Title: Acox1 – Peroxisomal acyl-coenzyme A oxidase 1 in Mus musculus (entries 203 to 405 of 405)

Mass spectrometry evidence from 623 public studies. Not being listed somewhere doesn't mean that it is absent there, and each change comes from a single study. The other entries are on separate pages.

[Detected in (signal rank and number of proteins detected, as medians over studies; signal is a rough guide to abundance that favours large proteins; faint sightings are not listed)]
- small cell lung cancer cells  rank 3400 of 5700 (1 study)
- B cells  rank 3300 of 5500 (2 studies, 2400 to 4300)
- Paneth cells  rank 3100 of 4600 (1 study)
- thymus  rank 4100 of 7900 (2 studies, 3300 to 4900)
- cardiac outflow tract  rank 3700 of 6200 (1 study)
- γδT17 cells  rank 3700 of 6100 (1 study)
- femur  rank 3700 of 6200 (1 study)
- lung adenocarcinoma cells  rank 3500 of 5500 (1 study)
- Neuro-2a cells  rank 4000 of 7200 (2 studies, 3500 to 4600)
- ML-1 cells  rank 4000 of 7000 (1 study)
- NIH-3T3 cells  rank 3800 of 6200 (4 studies, 2000 to 4200)
- hematopoietic progenitor cells  rank 3900 of 6600 (1 study)
- mini-oocytes  rank 3800 of 6000 (1 study)
- T cells  rank 4300 of 7400 (1 study)
- pancreas  rank 4300 of 7400 (2 studies, 3300 to 5200)
- lymph node T cells  rank 4200 of 7000 (1 study)
- blood progenitor cells  rank 4500 of 8300 (1 study)
- embryonic stem cells  rank 4300 of 7000 (4 studies, 2600 to 5500)
- round spermatids  rank 4400 of 7000 (1 study)
- MH22a cells  rank 4200 of 6300 (1 study)
- spinal cord macrophages  rank 4900 of 8400 (1 study)
- peritoneal macrophages  rank 4400 of 6800 (1 study)
- Th2 cells  rank 4600 of 7200 (2 studies, 4500 to 4800)

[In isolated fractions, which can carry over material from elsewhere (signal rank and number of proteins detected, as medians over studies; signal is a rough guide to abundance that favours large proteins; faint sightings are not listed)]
- liver, nuclear extract  rank 26 of 6500 (1 study)
- liver, cytoplasm  rank 42 of 6600 (1 study)
- liver, mitochondria  rank 25 of 1800 (8 studies, middle half 22 to 50)
- primary hepatocytes, insoluble fraction  rank 31 of 2200 (1 study)
- kidney, extracted fraction  rank 36 of 2300 (1 study)
- kidney, nuclear extract  rank 66 of 7200 (1 study)
- liver, membranes  rank 58 of 3500 (1 study)
- primary hepatocytes, culture medium  rank 72 of 2900 (1 study)
- liver, extracellular matrix  rank 76 of 2800 (1 study)
- small intestine, extracellular vesicles  rank 69 of 900 (1 study)
- intestinal organoids, mitochondria  rank 120 of 2700 (1 study)
- liver, nucleus  rank 180 of 2800 (1 study)
- gonadal white adipocytes, culture medium  rank 290 of 6900 (1 study)
- liver, extracellular vesicles  rank 150 of 1400 (1 study)
- kidney tubular epithelial cells, mitochondria  rank 170 of 1400 (1 study)
- kidney, mitochondria  rank 190 of 1600 (1 study)
- kidney, integral membranes  rank 200 of 1700 (1 study)
- liver, post-nuclear supernatant  rank 350 of 3800 (1 study)
- embryonic fibroblasts, chromatin gradient fraction 5  rank 150 of 570 (1 study)
- intestine, integral membranes  rank 280 of 1900 (1 study)
- brown adipose tissue, mitochondria  rank 220 of 1100 (4 studies, 140 to 310)
- skeletal muscle, cytosol  rank 290 of 1500 (1 study)
- adipocytes, extracellular vesicles  rank 320 of 1800 (1 study)
- placenta, extracellular vesicles  rank 300 of 1200 (1 study)
- heart, mitochondria  rank 370 of 1900 (4 studies, 75 to 420)
- brain, membranes  rank 570 of 4300 (2 studies, 520 to 610)
- heart left ventricle, soluble fraction  rank 540 of 3800 (1 study)
- brain, synaptic vesicles  rank 500 of 3100 (1 study)
- heart, membranes  rank 630 of 3800 (2 studies, 550 to 710)
- small intestinal epithelial cells, membranes  rank 950 of 6400 (1 study)
- frontal cortex, synaptosomes  rank 670 of 3100 (1 study)
- mesothelial cells, membranes  rank 1000 of 6000 (1 study)
- hippocampus, synaptosomes  rank 1100 of 6400 (2 studies, 850 to 1400)
- cerebral cortex, synaptosomes  rank 1100 of 6400 (2 studies, 810 to 1500)
- lung, nuclear extract  rank 1300 of 7400 (1 study)
- cerebral cortex, synaptoneurosomes  rank 1400 of 8600 (1 study)
- gastrocnemius muscle, soluble fraction  rank 980 of 4300 (1 study)
- bone marrow, cytoplasm  rank 1600 of 8000 (1 study)
- inferior colliculus, synaptosome-enriched P2 fraction  rank 1300 of 4700 (1 study)
- bone marrow, membranes  rank 1900 of 8500 (1 study)
- C2C12 cells, cytoplasm  rank 1800 of 6900 (1 study)
- C2C12 cells, nucleus  rank 1700 of 5800 (1 study)
- brain microvessels, microvascular fragments  rank 2300 of 9100 (1 study)

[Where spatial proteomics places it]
- peroxisome  kidney, liver, tibialis anterior muscle

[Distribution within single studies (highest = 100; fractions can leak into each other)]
- right ventricle 100, left ventricle 73, left atrium 25, right atrium 19
- liver 100, kidney 100, heart 52, skeletal muscle 48, down to spleen 37
- kidney 100, liver 74, brain 11
- kidney 100, lung 2
- liver nucleus 100, liver pericentric heterochromatin 4, brain nucleus 2, brain pericentric heterochromatin 1
- kidney 100, liver 82, brain 11
- kidney 100, liver 63, gonadal adipose tissue 41, subcutaneous white adipose tissue 37, down to spleen 1
- paw skin 100, dorsal root ganglion 80, sciatic nerve 60, dorsal spinal cord 43
- fractions of 4T1 cells: 2800 g pellet 100, blebbisomes 62, motile vesicles 59, large extracellular vesicles 23, down to small extracellular vesicles 3

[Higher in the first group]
- adipocyte-derived extracellular vesicles from epididymal white adipose tissue of male C57BL/6J mice, isolated by ultracentrifugation; obese vs lean mice, ultracentrifugation-isolated AdEVs: 1.6-fold (n=4)
- aorta arch of adult male Ldlr-/- mice; high-fat diet vs normal chow diet: 1.6-fold (n=5)
- primary B cells from mouse lymph nodes; activated vs naive: 2.1-fold (n=3)
- CD19+ B cells sorted from lymph nodes of adult C57BL/6 mice; LPS and IL-4 (24 h) vs naive: 2.6-fold (n=3)
- splenic CD23+ B cells from mice, purified and stimulated in vitro; TLR9 ligand added vs none, in wild-type B cells stimulated with anti-IgM and anti-CD40: 2.1-fold (n=4)
- splenic CD23+ B cells from mice, purified and stimulated in vitro; TLR9 ligand added vs none, in Rock1 knockout B cells stimulated with anti-IgM and anti-CD40: 1.9-fold (n=4)
- B cells purified from lymph nodes of adult C57BL/6 mice; anti-CD40 + IL-4 (40 h) vs naive: 8.1-fold (n=3)
- B cells purified from lymph nodes of adult C57BL/6 mice; anti-IgM + anti-CD40 + IL-4 (40 h) vs naive: 4-fold (n=3)
- B cells purified from lymph nodes of adult C57BL/6 mice; anti-IgM + IL-4 (40 h) vs naive: 6.2-fold (n=3)
- biceps femoris muscle of young mice; voluntary wheel running vs sedentary, male mice at ZT4: 1.9-fold (n=3)
- biceps femoris muscle of young mice; voluntary wheel running vs sedentary, male mice at ZT16: 1.7-fold (n=3)
- biceps femoris muscle of young mice; voluntary wheel running vs sedentary, female mice at ZT4: 2.6-fold (n=3)
- single pre-implantation mouse embryos; CPT1 inhibitor vs none, both under mTOR inhibitor for 2 days: 2.8-fold (n=5)
- single pre-implantation mouse embryos; CPT1 inhibitor vs none, both under mTOR inhibitor for 5 days: 6.9-fold (n=4)
- crude mitochondrial fraction from brown adipose tissue of adult mice; cold (6 °C) for 24 h vs thermoneutrality (30 °C): 2.6-fold (n=3)
- crude mitochondrial fraction from brown adipose tissue of adult mice; cold (6 °C) for 3 days vs thermoneutrality (30 °C): 3.5-fold (n=3)
- crude mitochondrial fraction from brown adipose tissue of adult mice; cold (6 °C) for 7 days vs thermoneutrality (30 °C): 3.2-fold (n=3)
- brown adipose tissue of mice; Emc3 knockout vs floxed control: 1.7-fold (n=3)
- cultured Kras-driven mouse cancer cells (PMXS vector control line); 24 h starvation vs untreated: 1.4-fold (n=3)
- colon of adult C57BL/6 mice; DSS-induced colitis vs healthy control: 1.5-fold (n=2)
- EpCAM+ colonic epithelial cells sorted from distal colon of C57BL/6 mice; C. rodentium-attached vs non-attached cells, wild-type infection at 6 dpi: 1.4-fold (n=3)
- corpus callosum of mice; lysolecithin lesion at 7 dpi vs no injection: 2.1-fold (n=4)
- corpus callosum of mice; lysolecithin lesion at 14 dpi vs no injection: 1.5-fold (n=5)
- mouse EPP2 pancreatic cancer cells with doxycycline-induced Cas9; Ctu1 knockout vs control, both with 50 nM rapamycin: 1.5-fold (n=5)
- mouse EPP2 pancreatic cancer cells with doxycycline-induced Cas9; Elp3 knockout vs control, both with 50 nM rapamycin: 1.7-fold (n=5)
- gastrocnemius muscle of adult male mice; fish-oil omega-3 diet vs control high-fat diet, in wild type: 2.1-fold (n=4)
- gastrocnemius muscle of adult male mice; fish-oil omega-3 diet vs control high-fat diet, in muscle-specific Taz knockout: 2.7-fold (n=5)
- mouse embryonic stem cell-derived gastruloids; 120 h vs 0 h: 1.8-fold (n=3)
- heart of young mice; cardiac-specific Cox10 knockout vs wild type: 1.6-fold (n=5)
- heart tissue of adult mice (db/m or db/db, C57BLKS/J background); db/db diabetes vs lean db/m, both treated with AAV9-GFP: 3.2-fold (n=4)
- conditioned medium (secretome) of cultured c-Rel knockout mouse hepatocytes vs conditioned medium (secretome) of cultured wild-type mouse hepatocytes; c-Rel knockout vs wild type, untreated: 2.9-fold (n=4)
- mini-gut organoids grown from mouse Lgr5+ intestinal stem cells in Matrigel; differentiated enterocyte-like state (Wnt inhibition with IWP-2) vs crypt-like state (Wnt stimulation with CHIR99021): 4.4-fold (n=3)
- mini-gut organoids grown in Matrigel from mouse Lgr5+ intestinal stem cells; differentiated (Wnt inhibition, IWP-2) vs crypt-like (Wnt stimulation, CHIR99021): 4.6-fold (n=3)
- kidney lysosomal fractions of mice; AEP knockout vs wild type: 2.1-fold (n=3)
- kidney of C57BL/6J mice; 4 weeks vs 1 week of age: 5.8-fold (n=10)
- left ventricle of adult mice; high-fat diet and L-NAME vs standard chow diet: 2-fold (n=5)
- left ventricle of adult mice; high-fat diet, L-NAME and chronic hypoxia vs standard chow diet: 1.5-fold (n=5)
- whole lenses of postnatal day 1 C57BL/6J mice; K6W-Ub transgenic vs wild type, at postnatal day 1: 1.3-fold (n=3)
- liver of mice; Coasy ASO vs control ASO, both on CDAHFD: 2.1-fold (n=6)
- liver of mice fed a choline-deficient, L-amino acid-defined, high-fat diet; Cideb ASO vs control ASO, both on CDAHFD: 1.7-fold (n=6)
- liver tissue of adult male C57BL/6N mice on a high-fat diet vs liver tissue of adult male C57BL/6N mice on a chow diet; high-fat diet vs chow diet, both vehicle-treated: 1.7-fold (n=3)
- liver of C57BL/6J mice; 4 weeks vs 1 week of age: 1.9-fold (n=10)
- liver of mice; Suox knockout vs wild type: 1.9-fold (n=5)
- liver of female Lal-/- (lysosomal acid lipase-deficient) mice; lanifibranor (30 mg/kg, 21 days) vs vehicle: 7-fold (n=4)
- cytoplasmic fraction of livers from 3-month-old C57BL/6 mice; p62 S351A knock-in vs p62 wild type, both with hepatocyte Atg7 knockout: 2.9-fold
- cytoplasmic fraction of livers from 3-month-old C57BL/6 mice; p62 T352A knock-in vs p62 wild type, both with hepatocyte Atg7 knockout: 3-fold
- mouse embryonic fibroblast (MEF) cells; osmotic stress (sucrose 450 mosm/L, 24 h) vs control medium, both mock transfected: 1.7-fold (n=5)
- mouse embryonic fibroblast (MEF) cells; osmotic stress (sucrose 450 mosm/L, 24 h) vs control medium, both Bpgm knockdown: 1.8-fold (n=5)
- mouse MH22a hepatoma cells; tirapazamine-resistant subline (kept in 5 µM tirapazamine) vs parental line: 1.5-fold (n=3)
- MutuDC dendritic cell line from mouse; CpG vs mock: 1.7-fold (n=3)
- neocortex lysate of CD-1 mice; P0 vs E17: 1.8-fold (n=3)
- NIH 3T3 mouse fibroblasts embedded in 3D collagen type I matrices; anoxia vs normoxia, both in soft collagen matrix: 2.2-fold (n=3)
- primary hepatocytes isolated from liver of adult male C57BL/6NTac mice and 2D-cultured vs liver of adult male C57BL/6NTac mice; 24 h 2D culture of primary hepatocytes vs whole liver: 3.1-fold (n=8)
- YFP-high sorted Purkinje neurons of mice; Mfn2 knockout vs control, at 8 weeks: 1.6-fold (n=3)
- quadriceps muscle of young mice; voluntary wheel running vs sedentary, female mice at ZT16: 1.6-fold (n=3)
- retina of Gpatch11 wild-type and mutant mice, total lysate (input); homozygous Gpatch11 exon 4 deletion mutant vs wild type: 2.5-fold (n=4)
- right ventricle of adult mice; high-fat diet and L-NAME vs standard chow diet: 1.7-fold (n=4)
- tibialis anterior skeletal muscle of adult mice; p300/CBP double knockout (day 5) vs wild type: 1.4-fold (n=3)
- small intestinal crypts of young mice; dietary restriction vs ad libitum feeding: 1.8-fold (n=4)
- synaptic membrane fraction from striatum of mice; glutamatergic neuron-specific Fbxo7 knockout vs wild type: 1.6-fold (n=3)
- subcutaneous white adipose tissue of male C57BL/6J mice; cold (5 °C) vs thermoneutral (30 °C), 3 weeks: 1.8-fold (n=5)
- testes of adult mice; Mov10l1 conditional knockout vs littermate control: 1.7-fold (n=5)

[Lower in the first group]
- brain of C57BL/6J mice; 4 weeks vs 1 week of age: 2.1-fold (n=9)
- brainstem of 10-day-old mice; Pex2 knockout vs control: 3.8-fold (n=5)
- brown adipose tissue of mice; 12 weeks high-fat diet vs chow diet, in wild type: 1.6-fold (n=4)
- cerebellum of 10-day-old mice; Pex2 knockout vs control: 3.1-fold (n=5)
- cerebral cortex of 10-day-old mice; Pex2 knockout vs control: 2.5-fold (n=5)
- EpCAM+ colonic epithelial cells sorted from distal colon of C57BL/6 mice; wild-type C. rodentium-attached cells (6 dpi) vs uninfected: 1.4-fold (n=3)
- mouse embryonic fibroblasts and early iPSC colonies during reprogramming with Yamanaka factors; day 3 vs day 0 of reprogramming, wild-type: 3.1-fold (n=3)
- mouse embryonic fibroblasts and early iPSC colonies during reprogramming with Yamanaka factors; day 3 vs day 0 of reprogramming, CYLD-deficient: 2.9-fold (n=3)
- mouse embryonic stem cells (E14TG2a) differentiated towards epiblast-like cells; 48 h of epiblast-like cell induction vs untreated: 1.6-fold (n=4)
- mouse embryonic stem cells (E14TG2a) differentiated towards epiblast-like cells; 72 h of epiblast-like cell induction vs untreated: 2.1-fold (n=4)
- epididymal visceral white adipose tissue of mice; 4 weeks high-fat diet then 4 weeks chow vs 8 weeks regular chow: 2-fold (n=5)
- medium conditioned for 24 h by gonadal white adipose tissue adipocytes from high-fat-diet-fed mice; medium from Atg7 knockout adipocytes vs medium from wild type adipocytes, both on high-fat diet: 2.2-fold (n=4)
- ultrapure mitochondria isolated from hearts of 11-week-old mice; Ssbp1 knockout vs control: 2.6-fold (n=5)
- ultrapure mitochondria isolated from hearts of 17-week-old mice; Ssbp1 knockout vs control: 3.3-fold (n=5)
- organic phase (non-RNA-bound) protein fraction (OOPS) of mouse iKras pancreatic ductal adenocarcinoma cells; Kras G12D induction (doxycycline 24 h) vs uninduced: 2.2-fold (n=8)
- immortalized bone-marrow-derived macrophages from mice; Pam3CSK4 priming then transfected Kdo2-lipid A vs untreated: 2.1-fold (n=3)
- immortalized mouse macrophages (wild type); LPS (6 h) vs untreated: 2.2-fold (n=3)
- kidney of adult mice; unilateral ureteral obstruction vs sham operation: 9.9-fold (n=5)
- mouse kidney medullary (KM) cells; ethanol vs untreated, in wild-type cells: 1.6-fold (n=3)
- livers of 5-week-old HyD-LIR flox/flox mice; hepatocyte-specific HyD-LIR-Venus expression (Alb-Cre) vs HyD-LIR flox/flox control without Cre: 2-fold
- liver of C57BL/6N-background mice; Apc/Smad4 intestinal cancer cachexia vs wild-type littermates, females: 1.9-fold (n=2)
- liver of C57BL/6N-background mice; Apc/Smad4 intestinal cancer cachexia vs wild-type littermates, males: 1.9-fold (n=2)
- liver of male C57BL/6 mice; CCl4 vs olive oil control: 1.4-fold (n=3)
- liver of LAP-tTA/tetO-MYC mice; MYC-driven hepatocellular carcinoma (MYC on) vs normal liver (MYC off): 6.2-fold (n=9)
- livers of adult female mice after 24 h fasting; hepatocyte Tsc1 knockout vs wild type: 1.4-fold (n=4)
- livers of adult female mice after 24 h fasting; hepatocyte Tsc1 knockout with RagA GTP vs wild type: 2.8-fold (n=4)
- cytoplasmic fraction of livers from 3-month-old C57BL/6 mice; hepatocyte-specific Atg7 knockout vs control: 5.1-fold
- quiescent primary lung fibroblasts from mice, grown to confluence in culture; 450 mOsm/l medium vs 350 mOsm/l control, both at 37 °C: 1.5-fold (n=2)
- allograft tumors of mouse melanoma cells grown in C57BL/6 mice; Ndufs4 knockout vs non-targeting control: 1.4-fold (n=4)
- mouse MIN6 pancreatic beta-cells; Tmed6 knockdown vs control: 1.5-fold (n=4)
- right ventricle of mice; Pkp2 conditional knockout vs control: 1.6-fold (n=5)
- right ventricle of adult mice; chronic hypoxia vs standard chow diet (normoxia): 1.6-fold (n=4)
- sciatic nerve of C57BL/6J mice; 14-week-old vs 4-week-old females: 1.8-fold (n=3)

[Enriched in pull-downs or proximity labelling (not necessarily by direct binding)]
- chromatin immunoprecipitates from formaldehyde-crosslinked lung of C57BL/6N mice; CLOCK pull-down vs IgG control, ZT7: quantified only in CLOCK ZT7 (n=3)
- anti-FLAG pull-downs from cultured mouse primary neurons; FLAG-Egr1-uORF pull-down vs NIF control pull-down, without cLTP: 18-fold (n=3)
- anti-FLAG pull-downs from cultured mouse primary neurons; FLAG-Egr1-uORF pull-down vs NIF control pull-down, with 1 h cLTP: 21-fold (n=3)

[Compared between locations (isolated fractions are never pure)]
- extracellular vesicles from mouse 4T1 breast cancer cells; MoVes vs small EVs: 20-fold higher (n=3)
- extracellular vesicles from mouse 4T1 breast cancer cells; MoVes vs large EVs: 2.2-fold higher (n=3)
- Mus musculus; isolated brain endothelial cells vs full brain tissue: 2.1-fold higher (n=4)
- Mus musculus; GFP-positive interneurons vs GFP-negative cells, both from sham mice: 1.8-fold higher (n=6)
- Mus musculus; GFP-positive interneurons vs GFP-negative cells, both sham: 1.7-fold higher (n=6)
- Mus musculus; distal vs proximal colon epithelium: 1.6-fold lower (n=4)
- Mus musculus; dorsal spinal cord vs dorsal root ganglia: 1.8-fold lower (n=6)
- Mus musculus mitochondria; heart vs skeletal muscle mitochondria, fed: 16-fold higher (n=5)
- Mus musculus; villi vs crypts, both pair-fed: 2.2-fold higher (n=7)
- Mus musculus mitochondria; kidney vs liver: 2.5-fold lower (n=5)
- Mus musculus; kidney vs brain: 9.3-fold higher (n=2)
- Mus musculus; kidney vs brain: 9-fold higher (n=2)
- Mus musculus nuclear extract; kidney vs liver, ZT4: 2-fold lower (n=3)
- Mus musculus; abscess vs cortex, 4 days post infection: 3.9-fold lower (n=3)
- Mus musculus; abscess vs cortex, 10 days post infection: quantified only in Cortex 10 dpi (n=2)
- heart tissue of mice; left atrium vs left ventricle: 2.9-fold lower (n=3)
- Mus musculus; Lgr5-high cells vs Lgr5-low cells: 2.9-fold lower (n=12)
- Mus musculus mitochondria; liver vs heart: 52-fold higher (n=5)
- hepatocytes sorted by CD73 and E-cadherin from mouse liver; lobule layer 8 vs lobule layer 1: 2-fold lower (n=5)
- Mus musculus; liver vs brain: 7-fold higher (n=2)
- Mus musculus liver; pericentric heterochromatin vs whole nuclei, liver: 24-fold lower (n=3)
- Mus musculus; liver vs brain: 7.4-fold higher (n=2)
- Mus musculus; lung vs kidney: 58-fold lower (n=3)
- Mus musculus membranes; lung vs liver: 390-fold lower (n=3)
- Mus musculus nuclear extract; lung vs liver, ZT7: 28-fold lower (n=3)
- Mus musculus nuclear extract; lung vs liver, ZT10: 44-fold lower (n=3)
- Mus musculus; outer nuclear layer vs photoreceptor segments, in control mice: 3-fold lower (n=6)
- heart tissue of mice; right atrium vs right ventricle: 4.8-fold lower (n=3)
- Mus musculus; epithelial cell-enriched fraction vs whole jejunum tissue: 3.7-fold higher (n=9)